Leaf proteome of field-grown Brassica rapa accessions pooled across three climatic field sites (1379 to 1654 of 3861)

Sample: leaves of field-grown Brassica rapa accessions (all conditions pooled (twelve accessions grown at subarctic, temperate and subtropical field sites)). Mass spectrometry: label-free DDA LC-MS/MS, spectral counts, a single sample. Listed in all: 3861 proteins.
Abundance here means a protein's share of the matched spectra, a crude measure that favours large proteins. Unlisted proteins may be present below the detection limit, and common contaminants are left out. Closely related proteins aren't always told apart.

| Rank | Gene or accession | Protein name | Amount (ppm) |
| --- | --- | --- | --- |
| 1379 | XP_033130358.1 | dihydroxy-acid dehydratase, chloroplastic | 120 |
| 1380 | XP_009133689.1 | uclacyanin-2 | 110 |
| 1381 | XP_033135131.1 | V-type proton ATPase subunit E1 | 110 |
| 1382 | XP_009126163.1 | uncharacterized protein LOC103851083 isoform X1 | 110 |
| 1383 | XP_033128558.1 | nucleolin 1 | 110 |
| 1384 | XP_009117739.2 | uncharacterized protein LOC103842825 isoform X2 | 110 |
| 1385 | XP_009112530.1 | peroxidase 17 | 110 |
| 1386 | XP_009142803.1 | probable plastid-lipid-associated protein 13, chloroplastic | 110 |
| 1387 | XP_009122298.1 | spliceosome-associated protein 130 A | 110 |
| 1388 | XP_033129525.1 | thioredoxin reductase 2 | 110 |
| 1389 | XP_009143053.1 | protein TRIGALACTOSYLDIACYLGLYCEROL 4, chloroplastic | 110 |
| 1390 | XP_009122468.1 | uncharacterized protein LOC103847168 | 110 |
| 1391 | XP_009108873.1 | cytochrome b-c1 complex subunit 7-1 | 110 |
| 1392 | XP_009117099.1 | eukaryotic translation initiation factor 3 subunit B | 110 |
| 1393 | XP_009104032.1 | magnesium-protoporphyrin IX monomethyl ester [oxidative] cyclase, chloroplastic | 110 |
| 1394 | XP_009136802.1 | heat shock 70 kDa protein 17 | 110 |
| 1395 | XP_009148843.2 | valine--tRNA ligase, mitochondrial 1 | 110 |
| 1396 | XP_009152207.1 | branched-chain-amino-acid aminotransferase 3, chloroplastic | 110 |
| 1397 | XP_009101319.1 | dolichyl-diphosphooligosaccharide--protein glycosyltransferase subunit 1B | 110 |
| 1398 | XP_009134654.1 | eukaryotic translation initiation factor 3 subunit M | 110 |
| 1399 | XP_009125122.1 | thioredoxin H2 | 110 |
| 1400 | XP_009121213.1 | lysine--tRNA ligase, cytoplasmic | 110 |
| 1401 | XP_009103690.1 | beta-galactosidase 8 | 110 |
| 1402 | XP_009132451.1 | flavone 3'-O-methyltransferase 1 | 110 |
| 1403 | XP_009135307.1 | chaperonin 60 subunit beta 2, chloroplastic isoform X1 | 110 |
| 1404 | XP_009119603.1 | co-chaperone protein p23-1 | 110 |
| 1405 | XP_009112110.1 | histidinol dehydrogenase, chloroplastic | 110 |
| 1406 | XP_009105667.1 | glutathione S-transferase U12 | 110 |
| 1407 | XP_009102611.1 | cyanate hydratase | 110 |
| 1408 | XP_009135116.1 | assimilatory sulfite reductase (ferredoxin), chloroplastic | 110 |
| 1409 | XP_033137625.1 | transmembrane 9 superfamily member 8 | 110 |
| 1410 | XP_009129105.1 | ribonuclease 1 | 110 |
| 1411 | XP_009141505.1 | monooxygenase 2 isoform X1 | 110 |
| 1412 | XP_009149942.1 | beta-glucosidase BoGH3B | 110 |
| 1413 | XP_009127239.1 | sec-independent protein translocase protein TATB, chloroplastic isoform X1 | 110 |
| 1414 | XP_009111704.1 | UMP-CMP kinase 3 isoform X2 | 110 |
| 1415 | XP_009115623.1 | lectin-like protein LEC | 110 |
| 1416 | XP_009148010.1 | cell wall / vacuolar inhibitor of fructosidase 1 | 110 |
| 1417 | XP_009116559.1 | citrate synthase 2, peroxisomal | 110 |
| 1418 | XP_009122175.1 | 26S proteasome non-ATPase regulatory subunit 7 homolog A | 110 |
| 1419 | XP_009118169.2 | aminomethyltransferase, mitochondrial | 110 |
| 1420 | XP_009118185.2 | pectinesterase/pectinesterase inhibitor 18 | 110 |
| 1421 | XP_009104727.1 | pathogenesis-related protein 5 | 110 |
| 1422 | XP_009128843.1 | triose phosphate/phosphate translocator, chloroplastic isoform X1 | 110 |
| 1423 | XP_009143540.1 | UDP-glycosyltransferase 86A1 | 110 |
| 1424 | XP_009147636.1 | lectin-like protein At1g53070 | 110 |
| 1425 | XP_009136174.1 | protein PROTON GRADIENT REGULATION 5, chloroplastic | 110 |
| 1426 | XP_009130152.2 | 40S ribosomal protein S19-3-like | 110 |
| 1427 | XP_009103360.2 | alpha-xylosidase 1 | 110 |
| 1428 | XP_009134184.1 | 22.0 kDa heat shock protein | 110 |
| 1429 | XP_009109461.2 | coatomer subunit alpha-2 | 110 |
| 1430 | XP_009124487.1 | probable inactive serine/threonine-protein kinase fnkC | 110 |
| 1431 | XP_009101543.1 | triose phosphate/phosphate translocator, chloroplastic isoform X1 | 110 |
| 1432 | XP_009104285.1 | synaptotagmin-5 | 110 |
| 1433 | XP_009103548.1 | heme oxygenase 1, chloroplastic | 110 |
| 1434 | XP_009141278.2 | beta-galactosidase 9 | 110 |
| 1435 | XP_009144563.2 | co-chaperone protein p23-1 isoform X1 | 110 |
| 1436 | XP_009117407.1 | uncharacterized protein LOC103842533 isoform X1 | 110 |
| 1437 | XP_009102801.2 | chlorophyll a-b binding protein 1, chloroplastic-like | 110 |
| 1438 | XP_009144818.1 | serine-threonine kinase receptor-associated protein | 110 |
| 1439 | XP_033133355.1 | elongation factor 2 | 110 |
| 1440 | XP_009151281.1 | 30S ribosomal protein S1, chloroplastic | 110 |
| 1441 | XP_009129445.1 | 30S ribosomal protein S21, chloroplastic | 110 |
| 1442 | XP_009116103.1 | methyltransferase ptaI | 110 |
| 1443 | XP_009146793.1 | superoxide dismutase | 110 |
| 1444 | XP_009109094.1 | ADP,ATP carrier protein 3, mitochondrial | 110 |
| 1445 | XP_009110804.1 | aspartyl protease AED3 | 110 |
| 1446 | XP_009135292.1 | protein DNA-DAMAGE INDUCIBLE 1 isoform X1 | 110 |
| 1447 | XP_009127810.1 | anthranilate phosphoribosyltransferase | 110 |
| 1448 | XP_033129085.1 | probable apyrase 5 isoform X1 | 110 |
| 1449 | XP_009137169.1 | dolichyl-diphosphooligosaccharide--protein glycosyltransferase subunit 2 | 110 |
| 1450 | XP_009138771.1 | bifunctional L-3-cyanoalanine synthase/cysteine synthase C1, mitochondrial isoform X1 | 110 |
| 1451 | XP_009112103.1 | presequence protease 1, chloroplastic/mitochondrial | 100 |
| 1452 | XP_009129750.1 | 3-ketoacyl-CoA thiolase 5, peroxisomal isoform X1 | 100 |
| 1453 | XP_009143533.1 | phenylalanine ammonia-lyase 1 | 100 |
| 1454 | XP_009140998.1 | glutathione S-transferase U7 | 100 |
| 1455 | XP_009119354.1 | fasciclin-like arabinogalactan protein 9 | 100 |
| 1456 | XP_009143030.1 | beta-glucosidase 15 | 100 |
| 1457 | XP_009114240.2 | 30S ribosomal protein S17, chloroplastic | 100 |
| 1458 | XP_009116435.1 | UDP-glycosyltransferase 73B1 | 100 |
| 1459 | XP_009139505.1 | rubredoxin | 100 |
| 1460 | XP_009139821.1 | phenolic glucoside malonyltransferase 1 | 100 |
| 1461 | XP_009110803.1 | U2 small nuclear ribonucleoprotein A' | 100 |
| 1462 | XP_009109012.1 | uncharacterized protein LOC103834694 | 100 |
| 1463 | XP_009106803.2 | nucleolar protein 56-like | 100 |
| 1464 | XP_009109210.2 | ABC transporter B family member 28 | 100 |
| 1465 | XP_009121574.1 | chaperone protein ClpB3, chloroplastic | 100 |
| 1466 | XP_009145766.1 | probable beta-D-xylosidase 5 | 100 |
| 1467 | XP_033132304.1 | branched-chain-amino-acid aminotransferase 2, chloroplastic | 100 |
| 1468 | XP_009149802.1 | gamma carbonic anhydrase-like 2, mitochondrial | 100 |
| 1469 | XP_009127020.1 | glucan endo-1,3-beta-glucosidase 13 | 100 |
| 1470 | XP_009150528.1 | phosphoglycerate mutase-like protein 1 | 100 |
| 1471 | XP_009114325.1 | mitochondrial carnitine/acylcarnitine carrier-like protein | 100 |
| 1472 | XP_009148623.2 | pyrophosphate--fructose 6-phosphate 1-phosphotransferase subunit beta 1 | 100 |
| 1473 | XP_009142979.2 | thiocyanate methyltransferase 1 isoform X1 | 100 |
| 1474 | XP_009141881.2 | eukaryotic translation initiation factor 2 subunit alpha homolog | 100 |
| 1475 | XP_033146973.1 | 60S ribosomal protein L4-1 | 100 |
| 1476 | XP_009104610.1 | probable N-succinyldiaminopimelate aminotransferase DapC | 100 |
| 1477 | XP_009110285.2 | 40S ribosomal protein S3a-2 | 100 |
| 1478 | XP_009114515.1 | external alternative NAD(P)H-ubiquinone oxidoreductase B2, mitochondrial | 100 |
| 1479 | XP_009114040.1 | uncharacterized protein LOC103839284 | 100 |
| 1480 | XP_009112411.1 | transportin-1 | 100 |
| 1481 | XP_009142992.1 | 60S ribosomal protein L7-3 | 100 |
| 1482 | XP_009110367.1 | uncharacterized protein LOC103835925 | 100 |
| 1483 | XP_009143379.1 | non-specific lipid-transfer protein D | 100 |
| 1484 | XP_009132308.3 | probable pyruvate kinase, cytosolic isozyme | 100 |
| 1485 | XP_009118215.1 | eukaryotic translation initiation factor 3 subunit H | 100 |
| 1486 | XP_009129251.1 | chaperone protein dnaJ A6, chloroplastic isoform X1 | 100 |
| 1487 | NP_001288818.1 | 17.6 kDa class II heat shock protein | 100 |
| 1488 | XP_009120551.1 | probable mediator of RNA polymerase II transcription subunit 37c | 100 |
| 1489 | XP_009117948.1 | integrin-linked protein kinase 1 | 100 |
| 1490 | XP_009150209.1 | betaine aldehyde dehydrogenase 2, mitochondrial | 100 |
| 1491 | XP_009102018.1 | shikimate O-hydroxycinnamoyltransferase | 100 |
| 1492 | XP_009129938.3 | early nodulin-93 | 100 |
| 1493 | XP_009138958.1 | serine/threonine-protein phosphatase PP2A-4 catalytic subunit | 99 |
| 1494 | XP_009123359.1 | 5'-adenylylsulfate reductase 2, chloroplastic | 99 |
| 1495 | XP_033133423.1 | universal stress protein A-like protein | 99 |
| 1496 | XP_009149271.1 | uncharacterized protein LOC103872590 | 99 |
| 1497 | XP_009107938.1 | light-harvesting complex-like protein OHP2, chloroplastic | 99 |
| 1498 | XP_009110956.2 | ran-binding protein 1 homolog a | 99 |
| 1499 | XP_009138740.2 | peptidyl-prolyl cis-trans isomerase CYP20-3, chloroplastic | 99 |
| 1500 | XP_009142595.1 | protein CURVATURE THYLAKOID 1B, chloroplastic | 99 |
| 1501 | XP_033140985.1 | calcium-transporting ATPase 8, plasma membrane-type | 98 |
| 1502 | XP_009120827.1 | umecyanin | 98 |
| 1503 | XP_009125652.2 | ubiquitin carboxyl-terminal hydrolase 12 isoform X1 | 98 |
| 1504 | XP_009112870.2 | 26S proteasome non-ATPase regulatory subunit 8 homolog A | 98 |
| 1505 | XP_033145005.1 | L-ascorbate peroxidase 3 isoform X1 | 98 |
| 1506 | XP_009111878.1 | probable cysteine protease RD21C | 98 |
| 1507 | XP_009106762.1 | ADP,ATP carrier protein 1, chloroplastic | 97 |
| 1508 | XP_009119609.1 | uncharacterized protein LOC103844560 | 97 |
| 1509 | XP_009137021.1 | glutathionyl-hydroquinone reductase YqjG isoform X1 | 97 |
| 1510 | XP_009129363.1 | ketohexokinase | 97 |
| 1511 | XP_009139479.2 | clustered mitochondria protein | 97 |
| 1512 | XP_009102940.2 | nuclear transport factor 2B | 97 |
| 1513 | XP_009140756.1 | protein argonaute 4 | 97 |
| 1514 | XP_009107829.1 | cytochrome P450 97B3, chloroplastic | 97 |
| 1515 | XP_009138706.1 | peptide chain release factor APG3, chloroplastic | 97 |
| 1516 | XP_009120554.1 | dynamin-related protein 3A isoform X1 | 97 |
| 1517 | XP_009149574.1 | pyrophosphate--fructose 6-phosphate 1-phosphotransferase subunit alpha 1 | 96 |
| 1518 | XP_009148757.1 | pyruvate kinase 1, cytosolic | 96 |
| 1519 | XP_009115356.1 | cytochrome b5 | 96 |
| 1520 | XP_009147720.2 | probable mitochondrial-processing peptidase subunit alpha-1, mitochondrial | 96 |
| 1521 | XP_009101839.1 | photosynthetic NDH subunit of subcomplex B 2, chloroplastic isoform X2 | 96 |
| 1522 | XP_009107864.1 | heat shock factor-binding protein | 96 |
| 1523 | XP_009122433.1 | ATP-dependent Clp protease proteolytic subunit 2, mitochondrial | 96 |
| 1524 | XP_009149293.1 | 2-isopropylmalate synthase 1, chloroplastic | 96 |
| 1525 | RPS3A | Small ribosomal subunit protein eS1 | 96 |
| 1526 | XP_009127906.1 | patellin-3 | 96 |
| 1527 | XP_009113502.1 | deaminated glutathione amidase, chloroplastic/cytosolic | 96 |
| 1528 | XP_009137377.1 | calcium-dependent protein kinase 3 | 96 |
| 1529 | XP_009101776.1 | ureidoglycolate hydrolase | 95 |
| 1530 | XP_009150496.1 | nitronate monooxygenase | 95 |
| 1531 | XP_033140912.1 | NADPH--cytochrome P450 reductase 2 | 95 |
| 1532 | XP_009150762.1 | aspartyl protease family protein 1 | 95 |
| 1533 | XP_009138261.1 | CBS domain-containing protein CBSX2, chloroplastic | 95 |
| 1534 | XP_009132629.1 | superoxide dismutase | 95 |
| 1535 | XP_033145405.1 | glycine-rich RNA-binding protein GRP2A isoform X2 | 95 |
| 1536 | XP_009104688.1 | dehydrin ERD14 | 95 |
| 1537 | XP_009109254.1 | heat shock 70 kDa protein 6, chloroplastic | 95 |
| 1538 | XP_009152111.1 | serine/threonine-protein phosphatase 2A 65 kDa regulatory subunit A beta isoform | 94 |
| 1539 | XP_009129297.2 | alpha-glucan phosphorylase 1 isoform X1 | 94 |
| 1540 | XP_009120694.1 | nascent polypeptide-associated complex subunit alpha-like protein 1 | 94 |
| 1541 | XP_009131541.2 | putative 4-hydroxy-4-methyl-2-oxoglutarate aldolase 2 | 94 |
| 1542 | XP_009150122.1 | calnexin homolog 1 | 94 |
| 1543 | XP_009102833.1 | GDSL esterase/lipase At1g29670 | 94 |
| 1544 | XP_009126438.1 | 40S ribosomal protein S8-1 | 94 |
| 1545 | XP_009135416.1 | protein DJ-1 homolog A | 94 |
| 1546 | XP_009149861.1 | L-galactono-1,4-lactone dehydrogenase, mitochondrial | 94 |
| 1547 | XP_009143793.1 | protein transport protein Sec61 subunit alpha | 94 |
| 1548 | XP_009129934.1 | glutamate--tRNA ligase, cytoplasmic | 93 |
| 1549 | XP_009126544.2 | 60S ribosomal protein L10a-3 | 93 |
| 1550 | XP_009142050.2 | rhodanese-like domain-containing protein 9, chloroplastic | 93 |
| 1551 | XP_009134621.1 | mitochondrial outer membrane protein porin 1 | 93 |
| 1552 | XP_009136827.1 | poly(U)-specific endoribonuclease-B isoform X1 | 93 |
| 1553 | XP_009149041.1 | photosynthetic NDH subunit of subcomplex B 1, chloroplastic | 93 |
| 1554 | XP_009133825.1 | beta-glucosidase 3 | 92 |
| 1555 | XP_033144935.1 | uncharacterized protein LOC103855755 isoform X1 | 92 |
| 1556 | XP_009117624.1 | peptidyl-prolyl cis-trans isomerase FKBP17-2, chloroplastic | 92 |
| 1557 | XP_009111378.1 | soluble inorganic pyrophosphatase 1 | 92 |
| 1558 | XP_009131334.1 | transaldolase | 92 |
| 1559 | XP_009131833.1 | molybdopterin biosynthesis protein CNX1 | 92 |
| 1560 | XP_009140459.2 | polyadenylate-binding protein 4 | 92 |
| 1561 | XP_018514139.1 | 4-hydroxy-tetrahydrodipicolinate synthase 2, chloroplastic | 91 |
| 1562 | XP_009138270.2 | D-3-phosphoglycerate dehydrogenase 1, chloroplastic | 91 |
| 1563 | XP_018508909.2 | cysteine proteinase RD21A | 91 |
| 1564 | XP_009127084.1 | NAD(P)H dehydrogenase (quinone) FQR1 | 91 |
| 1565 | XP_009105749.1 | phosphomannomutase/phosphoglucomutase | 91 |
| 1566 | XP_033137364.1 | pullulanase 1, chloroplastic | 91 |
| 1567 | XP_009151679.1 | cytochrome B5 | 91 |
| 1568 | XP_009141319.1 | glycolipid transfer protein 1 | 91 |
| 1569 | XP_009113961.1 | nuclear transport factor 2 | 91 |
| 1570 | XP_009149047.1 | heat shock 70 kDa protein 5 | 91 |
| 1571 | XP_009116313.2 | eukaryotic translation initiation factor 3 subunit C | 91 |
| 1572 | XP_009132500.1 | probable protein phosphatase 2C 76 | 91 |
| 1573 | XP_009146800.2 | hydroxyacylglutathione hydrolase cytoplasmic | 90 |
| 1574 | XP_009143575.2 | stomatin-like protein 2, mitochondrial | 90 |
| 1575 | XP_009105227.1 | probable dolichyl-diphosphooligosaccharide--protein glycosyltransferase subunit 3B | 90 |
| 1576 | XP_009146477.1 | glucan endo-1,3-beta-glucosidase 4 | 90 |
| 1577 | XP_009113940.1 | fasciclin-like arabinogalactan protein 13 | 90 |
| 1578 | XP_009131160.1 | kinesin-like protein KIN-14A isoform X1 | 90 |
| 1579 | XP_009125229.1 | vacuolar-processing enzyme gamma-isozyme | 90 |
| 1580 | XP_009138358.2 | ankyrin repeat domain-containing protein 2A | 90 |
| 1581 | XP_033148714.1 | uncharacterized protein LOC103869869 | 90 |
| 1582 | XP_033128473.1 | hypersensitive-induced response protein 1 | 89 |
| 1583 | XP_033137260.1 | myrosinase | 89 |
| 1584 | XP_009147075.2 | calcium-transporting ATPase 4, endoplasmic reticulum-type | 89 |
| 1585 | XP_009102805.1 | phosphoglycerate mutase-like protein 2 isoform X2 | 89 |
| 1586 | XP_009143309.1 | photosynthetic NDH subunit of lumenal location 1, chloroplastic | 89 |
| 1587 | XP_009107078.2 | eukaryotic initiation factor 4A-1 | 89 |
| 1588 | XP_009143739.1 | berberine bridge enzyme-like 16 | 89 |
| 1589 | XP_009140317.1 | uncharacterized protein LOC103864311 isoform X2 | 89 |
| 1590 | XP_009104553.1 | NADH dehydrogenase [ubiquinone] iron-sulfur protein 8-A, mitochondrial | 89 |
| 1591 | XP_009146686.1 | dihydroneopterin aldolase 1 | 89 |
| 1592 | XP_009123161.1 | succinate dehydrogenase subunit 5, mitochondrial | 89 |
| 1593 | XP_009139048.1 | cystathionine beta-lyase, chloroplastic | 89 |
| 1594 | XP_009110685.1 | pyridoxal phosphate homeostasis protein | 89 |
| 1595 | XP_009138278.2 | upstream activation factor subunit spp27 | 88 |
| 1596 | XP_009150515.1 | beta-ureidopropionase | 88 |
| 1597 | XP_009103460.1 | zeaxanthin epoxidase, chloroplastic | 88 |
| 1598 | XP_009113551.1 | dehydrogenase/reductase SDR family member 12 | 87 |
| 1599 | XP_009139850.1 | imidazole glycerol phosphate synthase hisHF, chloroplastic | 87 |
| 1600 | XP_009112524.1 | GLABRA2 expression modulator | 87 |
| 1601 | XP_009126204.1 | protein GrpE | 87 |
| 1602 | XP_009142609.1 | L-gulonolactone oxidase 2 | 87 |
| 1603 | XP_009122650.1 | alpha-L-arabinofuranosidase 1 | 87 |
| 1604 | XP_009130719.1 | adenosine kinase 2 | 86 |
| 1605 | XP_009131147.1 | 3-hydroxyacyl-[acyl-carrier-protein] dehydratase FabZ | 86 |
| 1606 | XP_009142360.1 | peroxisomal membrane protein 11D | 86 |
| 1607 | XP_009125955.2 | chalcone synthase 3 | 86 |
| 1608 | XP_009109453.1 | uncharacterized protein LOC103835103 isoform X1 | 86 |
| 1609 | XP_009106313.1 | psbP domain-containing protein 3, chloroplastic | 86 |
| 1610 | XP_009120475.1 | uncharacterized protein LOC103845383 | 86 |
| 1611 | XP_009127088.1 | universal stress protein PHOS32 | 85 |
| 1612 | XP_009108426.1 | pectin acetylesterase 7 | 85 |
| 1613 | XP_033141836.1 | aromatic aminotransferase ISS1 isoform X1 | 85 |
| 1614 | XP_009105697.1 | probable LRR receptor-like serine/threonine-protein kinase At1g56130 | 85 |
| 1615 | XP_009109751.1 | GEM-like protein 1 | 85 |
| 1616 | XP_009151095.1 | eukaryotic translation initiation factor 3 subunit L | 85 |
| 1617 | XP_009131159.1 | 14-3-3-like protein GF14 lambda | 85 |
| 1618 | XP_009131121.1 | probable pectinesterase/pectinesterase inhibitor 51 | 84 |
| 1619 | XP_009126999.1 | putative lipid-transfer protein DIR1 | 84 |
| 1620 | XP_009145258.1 | early light-induced protein 1, chloroplastic | 84 |
| 1621 | XP_009110976.2 | oxygen-evolving enhancer protein 2, chloroplastic | 84 |
| 1622 | XP_009141331.1 | cinnamoyl-CoA reductase 1 | 84 |
| 1623 | XP_009115390.1 | probable mediator of RNA polymerase II transcription subunit 37e | 84 |
| 1624 | XP_033129419.1 | pectin acetylesterase 7 | 84 |
| 1625 | XP_009142635.1 | exportin-2 | 84 |
| 1626 | XP_009119667.1 | 28 kDa ribonucleoprotein, chloroplastic | 84 |
| 1627 | XP_009123272.1 | 40S ribosomal protein S23-2 | 84 |
| 1628 | XP_009141519.1 | serine carboxypeptidase-like 26 isoform X2 | 84 |
| 1629 | XP_009136866.1 | carboxyl-terminal-processing peptidase 2, chloroplastic | 84 |
| 1630 | XP_009105729.1 | 60S ribosomal protein L27a-3 | 84 |
| 1631 | XP_009142970.1 | stearoyl-[acyl-carrier-protein] 9-desaturase, seed specific, chloroplastic | 83 |
| 1632 | XP_009114485.1 | ferredoxin--NADP reductase, root isozyme 1, chloroplastic | 83 |
| 1633 | XP_009109885.2 | serine/threonine-protein phosphatase 2A 65 kDa regulatory subunit A alpha isoform | 83 |
| 1634 | XP_009138143.1 | tocopherol cyclase, chloroplastic | 83 |
| 1635 | XP_009151623.1 | indole-3-glycerol phosphate synthase, chloroplastic | 83 |
| 1636 | XP_033130868.1 | glutathione S-transferase U13 | 83 |
| 1637 | XP_033128669.1 | ectonucleotide pyrophosphatase/phosphodiesterase family member 1 | 83 |
| 1638 | XP_009130845.1 | lysosomal beta glucosidase | 83 |
| 1639 | XP_009117535.2 | WD-40 repeat-containing protein MSI4 | 83 |
| 1640 | XP_009122366.2 | clathrin heavy chain 1 | 82 |
| 1641 | XP_009112637.1 | hexokinase-1 | 82 |
| 1642 | XP_009103315.2 | nascent polypeptide-associated complex subunit alpha-like protein 4 | 82 |
| 1643 | XP_009105923.1 | sanguinarine reductase | 82 |
| 1644 | XP_009130371.1 | non-specific phospholipase C3 | 82 |
| 1645 | XP_033148314.1 | methylenetetrahydrofolate reductase 2 | 82 |
| 1646 | XP_009103564.1 | 4-diphosphocytidyl-2-C-methyl-D-erythritol kinase, chloroplastic | 82 |
| 1647 | XP_009105177.1 | peroxiredoxin-2B | 82 |
| 1648 | XP_009105498.2 | methyltransferase-like protein 7A | 82 |
| 1649 | XP_009122476.1 | serine/threonine-protein kinase SRK2G | 82 |
| 1650 | XP_009150287.1 | protein FATTY ACID EXPORT 2, chloroplastic | 82 |
| 1651 | XP_009110272.1 | glutathione S-transferase DHAR1, mitochondrial | 81 |
| 1652 | XP_009112788.2 | 2-C-methyl-D-erythritol 2,4-cyclodiphosphate synthase, chloroplastic | 81 |
| 1653 | NP_001288913.1 | IAA-amino acid hydrolase ILR1-like 4 precursor | 81 |
| 1654 | XP_009151656.1 | peptidyl-prolyl cis-trans isomerase FKBP15-2 | 81 |